== rpl9 (60S ribosomal protein L9) in Xenopus tropicalis [A0A6I8STS6] ==

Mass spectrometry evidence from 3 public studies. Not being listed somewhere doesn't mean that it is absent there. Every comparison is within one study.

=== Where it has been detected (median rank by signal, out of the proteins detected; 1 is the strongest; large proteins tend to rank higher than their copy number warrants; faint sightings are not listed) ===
embryo | rank 320 of 1900 (1 study)
toe tip | rank 360 of 2300 (1 study)
back skin | rank 410 of 2100 (1 study)
toe tip with claw | rank 600 of 2100 (1 study)

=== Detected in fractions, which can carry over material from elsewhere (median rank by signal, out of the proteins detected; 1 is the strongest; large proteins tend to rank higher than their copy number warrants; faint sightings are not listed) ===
skin, stratum corneum | rank 360 of 1200 (1 study)